# Chi3l1 – Chitinase-3-like protein 1 in Rattus norvegicus

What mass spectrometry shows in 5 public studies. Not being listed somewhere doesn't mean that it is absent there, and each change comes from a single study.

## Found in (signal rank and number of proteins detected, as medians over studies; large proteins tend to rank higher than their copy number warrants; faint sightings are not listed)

• cerebrospinal fluid; rank 180 of 990 (1 study)
• saliva; rank 200 of 360 (1 study)
• bronchoalveolar lavage fluid; rank 240 of 470 (1 study)

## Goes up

• bronchoalveolar lavage fluid of adult female Sprague Dawley rats | 1.5 mg/m3 NM-401 MWCNT vs unexposed, 90 days after exposure | 3.7-fold (n=3)
• hippocampus of young (1.5-month-old) male rats | NHE6 knockout vs wild type | 2.4-fold (n=7)
• hippocampus of 8.5-month-old male rats | NHE6 knockout vs wild type | 3.1-fold (n=7)
• lung tissue of rats | 3 h after oleic acid vs before treatment | 4.7-fold (n=3)
• lung tissue of rats | 6 h after oleic acid vs before treatment | 3.9-fold (n=3)
• lung tissue of rats | 24 h after oleic acid vs before treatment | 2.3-fold (n=3)